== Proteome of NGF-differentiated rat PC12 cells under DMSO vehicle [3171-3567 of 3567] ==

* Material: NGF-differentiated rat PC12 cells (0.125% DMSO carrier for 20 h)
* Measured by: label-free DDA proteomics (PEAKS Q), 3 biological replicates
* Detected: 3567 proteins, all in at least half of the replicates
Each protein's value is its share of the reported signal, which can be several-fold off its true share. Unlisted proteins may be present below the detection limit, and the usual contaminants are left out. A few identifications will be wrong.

rank	gene_name	accession	abundance (ppm)
3171	Slc25a18	Q505J6	12
3172	Trappc5	B0BNE3	12
3173	Rragd	B2RZ38	12
3174	Col18a1	F1LR02	12
3175	Vps16	Q642A9	12
3176	Wdr92	B1WC85	12
3177	Adam10	Q10743	12
3178	RGD1560917	D3ZH23	12
3179	Pds5a	A4L9P7	12
3180	Agfg2	A0A0G2K7G2	12
3181	Gpn1	B1WBZ7	12
3182	Calcoco1	Q66HR5	12
3183	Chac2	Q641Z5	12
3184	Cpne7	H1UBN0	12
3185	Rbm47	Q66H68	12
3186	Hpca	P84076	11
3187	Fam98c	F1LQ27	11
3188	Ralgapb	P86410	11
3189	Twf2	B0BMY7	11
3190	LOC100910067	D3ZH27	11
3191	Trappc2l	B2RYU6	11
3192	Lancl2	Q68FQ9	11
3193	Dr1	Q5XI68	11
3194	Akap1	O88884	11
3195	Slc27a3	D3ZJA9	11
3196	Cab39	A0A0G2JZH0	11
3197	Gkap1	Q5XIG5	11
3198	Usp9y	A0A0G2JZU8	11
3199	Wtap	D3ZPY0	11
3200	Strbp	Q9JKU6	11
3201	Syne3	D3ZD24	11
3202	Shoc2	Q6AYI5	11
3203	Mt-nd4	P05508	11
3204	Card19	D3ZPP9	11
3205	Psmb10	Q4KM35	11
3206	Chmp7	D4A7H9	11
3207	Rhot1	A0A0G2K777	11
3208	Prune1	Q6AYG3	11
3209	Vcpip1	Q8CF97	11
3210	Htra2	B0BNB9	11
3211	Chmp2b	F1M8B7	11
3212	Gabpa	D4ACQ9	11
3213	Mrpl28	D3ZJY1	11
3214	Aak1	P0C1X8	11
3215	Zc3hc1	A0A140UHX2	11
3216	Mark2	O08679	11
3217	Mthfd2	D4A1Y5	11
3218	Scaf11	D4ABH1	11
3219	Scd1	P07308	11
3220	Zc3h18	Q6TQE1	11
3221	Akt1	P47196	11
3222	Washc1	B2RYF7	11
3223	Lemd3	F1LWZ8	11
3224	Gak	P97874	11
3225	Elavl4	O09032	11
3226	Acp5	P29288	11
3227	Wdr44	Q9R037	11
3228	Brd3	B5DF71	11
3229	Lemd2	Q4KM57	11
3230	RGD1308601	D4A3X1	11
3231	Nop9	D3ZKI9	11
3232	Abr	A0A4X0W8E9	11
3233	Zc3hav1	Q8K3Y6	11
3234	Engase	D4AE03	11
3235	Kras	P08644	11
3236	Lims1	C0KUC6	10
3237	Scyl2	A0A0G2JVC2	10
3238	Trim32	Q66H79	10
3239	Clic6	Q811Q2	10
3240	Eif2d	Q5PPG7	10
3241	Nek9	A0A0G2K8N9	10
3242	Rock1	Q63644	10
3243	Qrich1	A0A0G2JX16	10
3244	Anlnl1	M0R9N8	10
3245	Srr	Q76EQ0	10
3246	Xrcc1	Q9ESZ0	10
3247	Tbc1d22a	D3Z994	10
3248	Anxa1	P07150	10
3249	Rbm27	F1M1R4	10
3250	Crlf3	M0RDG7	10
3251	Nmt2	F1M110	10
3252	Pola2	O89043	10
3253	Ncor1	A0A0G2K2B4	10
3254	Clip2	O55156	10
3255	Rabep2	Q62835	10
3256	Dhx16	Q6MG13	9.9
3257	Xpot	D3ZZ62	9.9
3258	Imp3	B2RZ12	9.9
3259	Akap9	A0A0G2K548	9.8
3260	Pus1	Q4KM92	9.7
3261	Ptp4a1	Q78EG7	9.7
3262	Bles03	Q566Q8	9.6
3263	Maip1	Q6AY04	9.6
3264	Ppwd1	D3ZVP6	9.6
3265	Ythdc2	D3ZIV8	9.5
3266	Ppp3cb	P20651	9.5
3267	Tdp1	Q4G056	9.5
3268	Setd7	D4ADE5	9.5
3269	Tmem181	B4F7D5	9.4
3270	Ugdh	O70199	9.4
3271	Map2k3	B1H230	9.4
3272	Prkab1	P80386	9.4
3273	RGD1305178	A0A096MJX5	9.4
3274	Mapk13	Q9WTY9	9.4
3275	Exosc10	D4A1X2	9.3
3276	Mogs	O88941	9.3
3277	Micu1	Q6P6Q9	9.3
3278	Qki	Q91XU1	9.2
3279	Adssl1	M0R629	9.2
3280	Apaf1	Q9EPV5	9.2
3281	Arfgef1	D4A631	9.2
3282	Ppp2r5b	Q80W83	9.2
3283	Taok2	F1LSD5	9.1
3284	Dcun1d1	A0A0G2K8D6	9
3285	Prkar1b	P81377	9
3286	Exoc3	Q62825	9
3287	Fbll1	D3ZVA5	9
3288	Macf1	D3ZHV2	9
3289	Taok1	O88664	9
3290	Tor3a	Q5M936	9
3291	Baiap2	Q6GMN2	9
3292	Hsd17b11	Q6AYS8	8.9
3293	Trio	F1M0Z1	8.9
3294	Nelfe	Q6MG75	8.8
3295	Eefsec	B5DEJ5	8.8
3296	Tpx2	D3ZA78	8.8
3297	Rabl6	D3ZKQ4	8.8
3298	Hs1bp3	D4A6D9	8.7
3299	Itpk1	A0A0G2K7L4	8.6
3300	Ptk2	O35346	8.6
3301	Polr2i	D4A531	8.6
3302	Pak1ip1	Q32PZ0	8.6
3303	Stk3	O54748	8.6
3304	Zcchc3	D3ZZ10	8.5
3305	Msi1	Q8K3P4	8.5
3306	Cyfip2	A0A0G2JT63	8.5
3307	Rptor	D3ZDU2	8.5
3308	Nudt3	Q566C7	8.4
3309	Xirp2	Q71LX6	8.4
3310	Aldh3a1	P11883	8.4
3311	Rnf20	D3ZYQ9	8.3
3312	LOC100912042	G3V6N4	8.3
3313	Pold1	O54747	8.3
3314	Prcp	D4AA31	8.3
3315	Arhgef40	A0A0G2JZE7	8.2
3316	Lig3	A0A096MKE9	8.2
3317	Fam234a	Q5M7W6	8.2
3318	Plcg1	P10686	8.2
3319	Hmg20a	D3Z937	8.2
3320	Epn1	O88339	8.2
3321	Llgl1	Q8K4K5	8.2
3322	Mrpl3	P18665	8.1
3323	Rundc3a	F1LRZ9	8.1
3324	Pwp1	D4A1H8	8.1
3325	Spart	E9PT90	8.1
3326	Trim33	D3ZUK4	8
3327	Phf8	D4AD31	8
3328	Pwp2	D3ZV54	8
3329	Tmed5	Q6AXN3	8
3330	Aplp2	P15943	7.9
3331	RGD1564801	M0R8T0	7.9
3332	Itpr2	P29995	7.9
3333	Sp3	A0A0G2K5M1	7.8
3334	Sdcbp	Q9JI92	7.8
3335	Pfkfb4	P25114	7.7
3336	Foxk1	D3ZU55	7.7
3337	Rbmx	Q4V898	7.7
3338	Aatf	Q9QYW0	7.6
3339	Yars2	Q5I0L3	7.6
3340	Hsd17b8	Q6MGB5	7.5
3341	Slc27a1	P97849	7.5
3342	Fn3krp	B2RYN1	7.5
3343	Morf4l2	Q6QI89	7.5
3344	Man2b2	A0A0G2K8F6	7.4
3345	Stam	B5DF55	7.4
3346	Nckipsd	D3ZWX4	7.4
3347	Taf15	B2RYG5	7.4
3348	Cant1	Q8K4Y7	7.3
3349	Vps50	F1LSG8	7.3
3350	Rilpl1	D3ZUQ0	7.3
3351	Abhd5	Q6QA69	7.3
3352	Nop16	Q1RP77	7.2
3353	Gatad2a	G3V8R7	7.2
3354	Vps39	A0A0G2KA50	7.2
3355	Mapk10	P49187	7
3356	Armc1	B0BN83	7
3357	Tex101	Q924B5	7
3358	Tmed1	Q5BK85	7
3359	Gga1	Q5FVF3	6.9
3360	Kif23	D4AAG4	6.9
3361	Adam9	E9PTA4	6.9
3362	Herpud1	Q9ESS9	6.9
3363	Rrp1	Q5M9F3	6.9
3364	Vrk2	A0A0G2JVP1	6.8
3365	Ndel1	Q78PB6	6.8
3366	Carmil1	A0A0G2JXG7	6.8
3367	Gtf3c1	Q63505	6.7
3368	Smap1	M0RC57	6.7
3369	Riox2	Q8CFC1	6.7
3370	Stag1	A0A0G2K9G6	6.6
3371	H2aj	A9UMV8	6.6
3372	Slc7a6	D3ZMM8	6.6
3373	Terf2	D3ZJF7	6.6
3374	Prkar2b	P12369	6.6
3375	Chkb	O54783	6.6
3376	Aqr	A3KNA0	6.6
3377	Aup1	A1L134	6.5
3378	Eps15l1	D3ZJR1	6.5
3379	Cybc1	Q6AYA6	6.5
3380	Uxt	Q63ZY7	6.5
3381	Gorasp1	O35254	6.5
3382	Nr3c1	P06536	6.5
3383	Prim2	O89044	6.5
3384	Kpna6	F1LT58	6.4
3385	Rbbp5	D3ZC01	6.4
3386	Macrod1	A0A0G2K5F1	6.3
3387	Rbm46	D3ZAE2	6.3
3388	Cc2d1a	Q66HA5	6.3
3389	Pkd1	F1MAD3	6.3
3390	Mettl27	D4AED6	6.3
3391	Gde1	Q9JL55	6.3
3392	Epb41	D4A9A6	6.2
3393	Tmem63a	A0A0G2JVY4	6.2
3394	Rps6ka1	Q63531	6.2
3395	Uap1l1	B5DEH4	6.1
3396	Cip2a	D3ZF50	6.1
3397	Zng1	Q99MB4	6
3398	Sptbn2	Q9QWN8	6
3399	Nhlrc3	D4A2F6	6
3400	LOC103690149	M0RE04	6
3401	Srsf4	G3V798	5.9
3402	Dmxl2	F1M3W5	5.9
3403	Rab4b	P51146	5.9
3404	Cuta	Q6MGD0	5.9
3405	Isca2	D4A4L5	5.8
3406	Cnnm3	D4ACK7	5.8
3407	Ddx20	F1MAM8	5.8
3408	Trpm4	Q9ESQ5	5.7
3409	Smad1	P97588	5.7
3410	Ahsa2	A0A0G2K7W5	5.7
3411	Sik3	M0RD40	5.7
3412	Golga1	D4A6K4	5.6
3413	Hlcs	D4AA38	5.6
3414	Thoc7	A0A0G2JWV8	5.6
3415	Egfr	G3V6K6	5.6
3416	Ccdc88a	D3ZYD7	5.6
3417	Stim1	P84903	5.6
3418	Znf18	Q642B9	5.5
3419	Yy1	Q8CHJ4	5.5
3420	Rad50	Q9JIL8	5.5
3421	Pdzd8	D3ZXY2	5.5
3422	Lpin1	A0A0G2JW03	5.5
3423	Actbl2	D3ZRN3	5.5
3424	Ankle2	Q7TP65	5.5
3425	Cdcp1	D3ZVA1	5.5
3426	Mrps28	A0A0G2K8L9	5.4
3427	Ssbp1	P28042	5.4
3428	Git1	Q9Z272	5.3
3429	Rab35	Q5U316	5.3
3430	Ythdf2	E9PU11	5.2
3431	Pak4	B5DF62	5.2
3432	Zfp420	D3Z901	5.2
3433	Lcmt1	Q6P4Z6	5.1
3434	LOC500956	A0A140TAE2	5.1
3435	Paxx	A0A0G2QC22	5.1
3436	Ppil2	Q5RKH8	5
3437	Epn2	Q9Z1Z3	5
3438	RGD1310429	D3ZEJ9	5
3439	Ncapg	D3ZD72	5
3440	LOC314140	A0A0G2JSV3	5
3441	Slc2a1	P11167	4.9
3442	Ptcd3	A0A0G2JU15	4.9
3443	Prkci	F1M7Y5	4.9
3444	Ints11	Q3MHC2	4.9
3445	Golim4	Q5BJK8	4.8
3446	Ckmt2	P09605	4.8
3447	Cdc23	F1LRQ6	4.7
3448	Atm	D4ACL8	4.7
3449	Cog5	A0A0G2K9P5	4.6
3450	Kif20a	B1WC01	4.6
3451	Zfp687	D3ZT56	4.6
3452	Stn1	Q6AYD2	4.6
3453	Napb	P85969	4.6
3454	Lrrc58	D3ZWP8	4.5
3455	Ncald	Q5PQN0	4.5
3456	Ptbp2	Q66H20	4.5
3457	Tbl1xr1	D3ZNF4	4.5
3458	Ubqln4	D4A3P1	4.4
3459	Ncdn	O35095	4.4
3460	Homer2	O88801	4.4
3461	Bysl	Q80WL2	4.3
3462	Mov10	D3ZUC2	4.3
3463	Reep2	M0R8C1	4.3
3464	Llgl2	A0A0G2JU05	4.3
3465	Cpne2	F1M1L9	4.3
3466	Gpam	P97564	4.3
3467	Arfip2	Q6AY65	4.2
3468	Incenp	A0A0G2K0Q6	4.2
3469	Ppp1r12c	A0A0G2K4R1	4.1
3470	Cert1	D4ACN6	4.1
3471	Pigx	Q60GF7	4.1
3472	Swap70	D3ZRE7	4.1
3473	Brap	M0RBY8	4.1
3474	Pml	F1M589	4.1
3475	Tfcp2	A0A0G2JTJ9	4
3476	Lrrfip1	Q66HF9	4
3477	Kif3b	D3ZI07	4
3478	Nras	Q04970	3.9
3479	Usp11	Q5D006	3.9
3480	Pip4k2a	Q9R0I8	3.9
3481	Eif2ak4	D4A7V9	3.9
3482	Mark3	Q8VHF0	3.9
3483	Cgref1	P97586	3.8
3484	Gnpda2	B5DEZ6	3.8
3485	Actn3	Q8R4I6	3.8
3486	Polr2j	D3ZQI0	3.7
3487	Elovl4	D4ACH5	3.7
3488	Rnf213	F1M0R1	3.6
3489	Atp2a3	P18596	3.6
3490	Dhx57	A0A0G2JZH9	3.6
3491	Def6	D3ZCK4	3.6
3492	Ero1b	A0A0G2KAP1	3.6
3493	Aars2	D3ZX08	3.5
3494	Atp6ap2	Q6AXS4	3.5
3495	Lonp2	Q3MIB4	3.5
3496	Gna14	Q5EAP4	3.5
3497	Chid1	A0JPQ9	3.5
3498	Ergic2	A0A0G2JYN4	3.5
3499	Pgpep1	Q76IC5	3.3
3500	Supt6h	F1LR36	3.3
3501	Mtor	P42346	3.3
3502	Ash2l	A0A0G2JT90	3.3
3503	Fam3a	B5DFJ2	3.3
3504	Pla2g6	P97570	3.3
3505	Spint2	G3V8S0	3.2
3506	Vegfa	A0A0G2K6Z7	3.2
3507	Epm2aip1	F1M471	3.1
3508	Slc4a7	Q9R1N3	3.1
3509	Prkag1	P80385	3.1
3510	Htt	P51111	3.1
3511	Eif1b	B5DFN1	3.1
3512	Git2	Q66H91	3.1
3513	Chek2	Q9R019	3.1
3514	Gtf3c4	D3ZD80	3
3515	Cdc40	A0A0G2K0C5	3
3516	Gmpr2	A0A0G2JX25	2.9
3517	Utp14a	D3ZZY2	2.9
3518	Kdm5c	A0A0G2K897	2.9
3519	Parvb	D3ZKG5	2.8
3520	Cmtr1	Q5U2Z5	2.7
3521	Pak3	Q62829	2.7
3522	Gna13	Q6Q7Y5	2.7
3523	Hspbap1	Q5BKC6	2.6
3524	Rabep1	O35550	2.6
3525	Elp5	Q6IUP3	2.6
3526	Pex19	Q9QYU1	2.6
3527	Gcdh	D3ZT90	2.6
3528	Armcx1	Q5U310	2.5
3529	Tbc1d9b	F1LRL4	2.4
3530	Cux1	P53565	2.3
3531	Rbm4b	Q64LC9	2.3
3532	Vezt	Q5XI52	2.3
3533	Rbbp6	G3V953	2.3
3534	Tbl1x	G3V6G5	2.3
3535	Polr1a	O54889	2.2
3536	Phf3	D3ZKI5	2.2
3537	Rtn4ip1	B2GUZ6	2.1
3538	Otud4	F1M7Q7	2.1
3539	Eif1	B0K008	2
3540	Csnk1e	Q99PS2	2
3541	Smarca1	D3ZIE5	1.9
3542	Abl2	F1M0N1	1.9
3543	Pex1	D3ZZB2	1.9
3544	Fads1	Q920R3	1.8
3545	Atat1	Q6MG11	1.7
3546	Samd4b	D4A769	1.7
3547	R3hcc1	F1LZB0	1.7
3548	Ckap2	D3ZPD0	1.5
3549	Gga3	A0A0G2JV04	1.5
3550	Rnf40	Q8CJB9	1.5
3551	Zfp598	D3ZR64	1.5
3552	Itch	A0A0G2K9T1	1.5
3553	Wdr75	A0A0G2K9A7	1.4
3554	Pja2	Q63364	1.3
3555	Zfp638	D4A0U3	1.3
3556	Fer1l5	D3ZU90	1.2
3557	Tars2	Q68FW7	1.1
3558	Dock5	F1LVA9	1.1
3559	Cnot10	Q5XIA4	0.83
3560	Recql	Q6AYJ1	0.74
3561	RGD1563307	D4A466	0.71
3562	Ppp4r3b	D3ZCR4	0.55
3563	Ago3	F1LUS2	0.53
3564	Ago1	D4AC38	0.53
3565	Zfp791	F1LUZ0	0.39
3566	Tlk2	F1LPP2	0.35
3567	Dhx32	D3ZGJ0	0.25